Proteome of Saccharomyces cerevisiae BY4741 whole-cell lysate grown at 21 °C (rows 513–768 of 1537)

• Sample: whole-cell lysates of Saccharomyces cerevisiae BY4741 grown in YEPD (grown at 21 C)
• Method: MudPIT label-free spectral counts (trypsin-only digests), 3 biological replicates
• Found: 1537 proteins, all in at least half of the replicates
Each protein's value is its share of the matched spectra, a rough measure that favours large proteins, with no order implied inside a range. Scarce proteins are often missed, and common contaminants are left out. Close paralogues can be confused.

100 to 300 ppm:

| Symbol | Protein name |
| --- | --- |
| ABP140 | tRNA(Thr) (cytosine(32)-N(3))-methyltransferase |
| ACO2 | Homocitrate dehydratase, mitochondrial |
| ACP1 | Acyl carrier protein, mitochondrial |
| APD1 | Actin patches distal protein 1 |
| APE1 | Vacuolar aminopeptidase 1 |
| APE4 | Aspartyl aminopeptidase 4 |
| APT1 | Adenine phosphoribosyltransferase 1 |
| ARC15 | Actin-related protein 2/3 complex subunit 5 |
| ARI1 | NADPH-dependent aldehyde reductase ARI1 |
| ARL1 | ADP-ribosylation factor-like protein 1 |
| ARO7 | Chorismate mutase |
| ARP2 | Actin-related protein 2 |
| ARP3 | Actin-related protein 3 |
| ARX1 | Probable metalloprotease ARX1 |
| ATP3 | ATP synthase subunit gamma, mitochondrial |
| ATP4 | ATP synthase subunit 4, mitochondrial |
| ATP7 | ATP synthase subunit d, mitochondrial |
| AYR1 | NADPH-dependent 1-acyldihydroxyacetone phosphate reductase |
| BAT2 | Branched-chain-amino-acid aminotransferase, cytosolic |
| BBC1 | Myosin tail region-interacting protein MTI1 |
| BCY1 | cAMP-dependent protein kinase regulatory subunit |
| BMH1 | Protein BMH1 |
| BNA1 | 3-hydroxyanthranilate 3,4-dioxygenase |
| CBR1 | NADH-cytochrome b5 reductase 1 |
| CDC10 | Cell division control protein 10 |
| CHO2 | Phosphatidylethanolamine N-methyltransferase |
| CLC1 | Clathrin light chain |
| CMD1 | Calmodulin |
| COX6 | Cytochrome c oxidase subunit 6, mitochondrial |
| CPS1 | Carboxypeptidase S |
| CSR1 | Phosphatidylinositol transfer protein CSR1 |
| CUB1 | Cu(2+) suppressing and bleomycin sensitive protein 1 |
| DJP1 | DnaJ-like protein 1 |
| DRS1 | ATP-dependent RNA helicase DRS1 |
| DSK2 | Ubiquitin domain-containing protein DSK2 |
| DST1 | Transcription elongation factor S-II |
| EBP2 | rRNA-processing protein EBP2 |
| ECM16 | Probable ATP-dependent RNA helicase DHR1 |
| EIS1 | Eisosome protein 1 |
| EMP47 | Protein EMP47 |
| ENP1 | Essential nuclear protein 1 |
| ERG1 | Squalene epoxidase ERG1 |
| ERG5 | C-22 sterol desaturase ERG5 |
| ERG9 | Squalene synthase ERG9 |
| ERV25 | Endoplasmic reticulum vesicle protein 25 |
| ESF1 | Pre-rRNA-processing protein ESF1 |
| ETT1 | Enhancer of translation termination 1 |
| EUG1 | Protein disulfide-isomerase EUG1 |
| EXG1 | Glucan 1,3-beta-glucosidase I/II |
| FPR2 | Peptidyl-prolyl cis-trans isomerase FPR2 |
| FPR4 | FK506-binding protein 4 |
| FSF1 | Sideroflexin FSF1 |
| GAS3 | Probable 1,3-beta-glucanosyltransferase GAS3 |
| GCD2 | Translation initiation factor eIF2B subunit delta |
| GCS1 | ADP-ribosylation factor GTPase-activating protein GCS1 |
| GET4 | Golgi to ER traffic protein 4 |
| GGA2 | ADP-ribosylation factor-binding protein GGA2 |
| GGC1 | Mitochondrial GTP/GDP carrier protein 1 |
| GLO1 | Glyoxalase I |
| GLO3 | ADP-ribosylation factor GTPase-activating protein GLO3 |
| GLR1 | Glutathione reductase |
| GPD2 | Glycerol-3-phosphate dehydrogenase [NAD(+)] 2, mitochondrial |
| GPH1 | Glycogen phosphorylase |
| GPP2 | Glycerol-1-phosphate phosphohydrolase 2 |
| GPX2 | Glutathione peroxidase-like peroxiredoxin 2 |
| GRE3 | NADPH-dependent aldose reductase GRE3 |
| GSF2 | Glucose-signaling factor 2 |
| HEK2 | Heterogeneous nuclear rnp K-like protein 2 |
| HEM12 | Uroporphyrinogen decarboxylase |
| HIS7 | Imidazole glycerol phosphate synthase hisHF |
| HMO1 | High mobility group protein 1 |
| HMT1 | Protein arginine N-methyltransferase 1 |
| HOM3 | Aspartokinase |
| HSP10 | 10 kDa heat shock protein, mitochondrial |
| HSP26 | Heat shock protein 26 |
| HSP31 | Glutathione-independent glyoxalase HSP31 |
| HXT7 | High-affinity hexose transporter HXT7 |
| IDH2 | Isocitrate dehydrogenase [NAD] subunit 2, mitochondrial |
| IKI3 | Elongator complex protein 1 |
| ILV1 | Threonine dehydratase, mitochondrial |
| ILV6 | Acetolactate synthase small subunit, mitochondrial |
| IMD2 | Inosine-5'-monophosphate dehydrogenase 2 |
| IRC22 | Increased recombination centers protein 22 |
| KGD1 | 2-oxoglutarate dehydrogenase, mitochondrial |
| KGD2 | Dihydrolipoyllysine-residue succinyltransferase component of 2-oxoglutarate dehydrogenase complex, mitochondrial |
| KRE2 | Glycolipid 2-alpha-mannosyltransferase |
| KRE33 | RNA cytidine acetyltransferase |
| LAP2 | Leucine aminopeptidase 2 |
| LHS1 | Heat shock protein 70 homolog LHS1 |
| LSB1 | LAS seventeen-binding protein 1 |
| LSG1 | Large subunit GTPase 1 |
| LTP1 | Low molecular weight phosphotyrosine protein phosphatase |
| LYS12 | Homoisocitrate dehydrogenase, mitochondrial |
| LYS2 | L-2-aminoadipate reductase |
| LYS4 | Homoaconitase, mitochondrial |
| MAM33 | Mitochondrial acidic protein MAM33 |
| MAS1 | Mitochondrial-processing peptidase subunit beta |
| MBF1 | Multiprotein-bridging factor 1 |
| MCA1 | Metacaspase-1 |
| MCK1 | Protein kinase MCK1 |
| MCR1 | NADH-cytochrome b5 reductase 2 |
| MLP1 | Protein MLP1 |
| MMF1 | Protein MMF1, mitochondrial |
| MMS2 | Ubiquitin-conjugating enzyme variant MMS2 |
| MPP10 | U3 small nucleolar RNA-associated protein MPP10 |
| MRD1 | Multiple RNA-binding domain-containing protein 1 |
| MRI1 | Methylthioribose-1-phosphate isomerase |
| MTC1 | Maintenance of telomere capping protein 1 |
| MVD1 | Diphosphomevalonate decarboxylase |
| MYO2 | Myosin-2 |
| NAF1 | H/ACA ribonucleoprotein complex non-core subunit NAF1 |
| NDE1 | External NADH-ubiquinone oxidoreductase 1, mitochondrial |
| NHP6B | Non-histone chromosomal protein 6B |
| NIP7 | 60S ribosome subunit biogenesis protein NIP7 |
| NMD3 | 60S ribosomal export protein NMD3 |
| NOP12 | Nucleolar protein 12 |
| NOP15 | Ribosome biogenesis protein 15 |
| NOP2 | 25S rRNA (cytosine(2870)-C(5))-methyltransferase |
| NOP6 | Nucleolar protein 6 |
| NOT3 | General negative regulator of transcription subunit 3 |
| NPT1 | Nicotinate phosphoribosyltransferase |
| NP_009767.1 | bifunctional urea carboxylase/allophanate hydrolase |
| NP_013517.1 |  |
| NP_014291.1 | hypothetical protein YNL108C |
| OLE1 | Acyl-CoA desaturase 1 |
| PAF1 | RNA polymerase II-associated protein 1 |
| PAM18 | Mitochondrial import inner membrane translocase subunit TIM14 |
| PAR32 | Protein PAR32 |
| PBI2 | Protease B inhibitor 2 |
| PDX3 | Pyridoxamine 5'-phosphate oxidase |
| PEP4 | Saccharopepsin |
| PGA3 | Plasma membrane-associated coenzyme Q6 reductase PGA3 |
| PGM1 | Phosphoglucomutase 1 |
| PHB1 | Prohibitin-1 |
| PHO11 | Acid phosphatase PHO11 |
| PIM1 | Lon protease homolog, mitochondrial |
| PIN4 | RNA-binding protein PIN4 |
| POB3 | FACT complex subunit POB3 |
| PPT1 | Serine/threonine-protein phosphatase T |
| PRE4 | Proteasome subunit beta type-7 |
| PRE5 | Proteasome subunit alpha type-6 |
| PRE7 | Proteasome subunit beta type-6 |
| PRE8 | Proteasome subunit alpha type-2 |
| PRE9 | Proteasome subunit alpha type-3 |
| PRP43 | Pre-mRNA-splicing factor ATP-dependent RNA helicase PRP43 |
| PRS3 | Ribose-phosphate pyrophosphokinase 3 |
| PSE1 | Importin subunit beta-3 |
| PUF6 | Pumilio homology domain family member 6 |
| PUP2 | Proteasome subunit alpha type-5 |
| PUS1 | tRNA pseudouridine synthase 1 |
| PUS7 | Multisubstrate pseudouridine synthase 7 |
| PUT2 | Delta-1-pyrroline-5-carboxylate dehydrogenase, mitochondrial |
| PWP1 | Periodic tryptophan protein 1 |
| QCR7 | Cytochrome b-c1 complex subunit 7, mitochondrial |
| QRI1 | UDP-N-acetylglucosamine pyrophosphorylase |
| RBL2 | Tubulin-specific chaperone A |
| REB1 | DNA-binding protein REB1 |
| RNA1 | Ran GTPase-activating protein 1 |
| RNR1 | Ribonucleoside-diphosphate reductase large chain 1 |
| RPA135 | DNA-directed RNA polymerase I subunit RPA135 |
| RPB10 | DNA-directed RNA polymerases I, II, and III subunit RPABC5 |
| RPC19 | DNA-directed RNA polymerases I and III subunit RPAC2 |
| RPC37 | DNA-directed RNA polymerase III subunit RPC5 |
| RPC40 | DNA-directed RNA polymerases I and III subunit RPAC1 |
| RPF2 | Ribosome biogenesis protein RPF2 |
| RPL16A | Large ribosomal subunit protein uL13A |
| RPL22A | Large ribosomal subunit protein eL22A |
| RPL33B | Large ribosomal subunit protein eL33B |
| RPL36A | Large ribosomal subunit protein eL36A |
| RPL36B | Large ribosomal subunit protein eL36B |
| RPL43A | Large ribosomal subunit protein eL43A |
| RPN6 | 26S proteasome regulatory subunit RPN6 |
| RPN9 | 26S proteasome regulatory subunit RPN9 |
| RPS1A | Small ribosomal subunit protein eS1A |
| RPS27B/RPS27A | Small ribosomal subunit protein eS27B |
| RPS30B | Small ribosomal subunit protein eS30B |
| RPT1 | 26S proteasome regulatory subunit 7 homolog |
| RPT2 | 26S proteasome regulatory subunit 4 homolog |
| RPT4 | 26S proteasome subunit RPT4 |
| RPT6 | 26S proteasome regulatory subunit 8 homolog |
| RRP6 | Exosome complex exonuclease RRP6 |
| RRS1 | Regulator of ribosome biosynthesis |
| RSA3 | Ribosome assembly protein 3 |
| RTN1 | Reticulon-like protein 1 |
| RVB2 | RuvB-like protein 2 |
| RVS167 | Reduced viability upon starvation protein 167 |
| SAC1 | Phosphatidylinositol-3-phosphatase SAC1 |
| SAM2 | S-adenosylmethionine synthase 2 |
| SBA1 | Co-chaperone protein SBA1 |
| SCS2 | Vesicle-associated membrane protein-associated protein SCS2 |
| SCW4 | Probable family 17 glucosidase SCW4 |
| SDA1 | Protein SDA1 |
| SEC13 | Protein transport protein SEC13 |
| SEC24 | Protein transport protein SEC24 |
| SEC26 | Coatomer subunit beta |
| SEC4 | Ras-related protein SEC4 |
| SEC7 | ADP-ribosylation factor guanine nucleotide-exchange factor SEC7 |
| SEC72 | Translocation protein SEC72 |
| SFB3 | SED5-binding protein 3 |
| SFM1 | Protein arginine N-methyltransferase SFM1 |
| SHB17 | Sedoheptulose 1,7-bisphosphatase |
| SHE3 | SWI5-dependent HO expression protein 3 |
| SHP1 | UBX domain-containing protein 1 |
| SIL1 | Nucleotide exchange factor SIL1 |
| SIN3 | Transcriptional regulatory protein SIN3 |
| SKI3 | Superkiller protein 3 |
| SNQ2 | Protein SNQ2 |
| SPT16 | FACT complex subunit SPT16 |
| SPT5 | Transcription elongation factor SPT5 |
| SPT6 | Transcription elongation factor SPT6 |
| SRP1 | Importin subunit alpha |
| SSO1 | Protein SSO1 |
| STT3 | Dolichyl-diphosphooligosaccharide--protein glycosyltransferase subunit STT3 |
| SUI1 | Eukaryotic translation initiation factor eIF-1 |
| SUI3 | Eukaryotic translation initiation factor 2 subunit beta |
| SUP45 | Eukaryotic peptide chain release factor subunit 1 |
| SUR2 | Sphingolipid C4-hydroxylase SUR2 |
| TAF14 | Transcription initiation factor TFIID subunit 14 |
| TCB1 | Tricalbin-1 |
| TIM50 | Mitochondrial import inner membrane translocase subunit TIM50 |
| TMA108 | Protein TMA108 |
| TMA22 | Translation machinery-associated protein 22 |
| TMA7 | Translation machinery-associated protein 7 |
| TOM1 | E3 ubiquitin-protein ligase TOM1 |
| TOM20 | Mitochondrial import receptor subunit TOM20 |
| TOM22 | Mitochondrial import receptor subunit TOM22 |
| TOM5 | Mitochondrial import receptor subunit TOM5 |
| TOP2 | DNA topoisomerase 2 |
| TPA1 | Prolyl 3,4-dihydroxylase TPA1 |
| TPM2 | Tropomyosin-2 |
| TPS1 | Alpha,alpha-trehalose-phosphate synthase [UDP-forming] 56 kDa subunit |
| TRP3 | Multifunctional tryptophan biosynthesis protein |
| TUM1 | Thiosulfate sulfurtransferase TUM1 |
| TUP1 | General transcriptional corepressor TUP1 |
| TY1A-GR1/TY1A-LR4/TY1A-PR3 | Transposon Ty1-GR1 Gag polyprotein |
| UBP6 | Ubiquitin carboxyl-terminal hydrolase 6 |
| URA4 | Dihydroorotase |
| URA8 | CTP synthase 2 |
| UTP14 | U3 small nucleolar RNA-associated protein 14 |
| UTP20 | U3 small nucleolar RNA-associated protein 20 |
| VIP1 | Inositol hexakisphosphate and diphosphoinositol-pentakisphosphate kinase |
| VPS21 | Vacuolar protein sorting-associated protein 21 |
| VPS74 | Vacuolar protein sorting-associated protein 74 |
| VRP1 | Verprolin |
| VTC3 | Vacuolar transporter chaperone 3 complex subunit 3 |
| WBP1 | Dolichyl-diphosphooligosaccharide--protein glycosyltransferase subunit WBP1 |
| YCF1 | Metal resistance protein YCF1 |
| YGR054W | Eukaryotic translation initiation factor 2A |
| YGR130C | Uncharacterized protein YGR130C |
| YGR210C | Uncharacterized GTP-binding protein YGR210C |
| YKE2 | Prefoldin subunit 6 |
| YKR018C | IML2-like protein YKR018C |
| YOR283W | Broad-specificity phosphatase YOR283W |
| YPR148C | Uncharacterized protein YPR148C |
| YRA1 | RNA annealing protein YRA1 |
| ZPR1 | Zinc finger chaperone ZPR1 |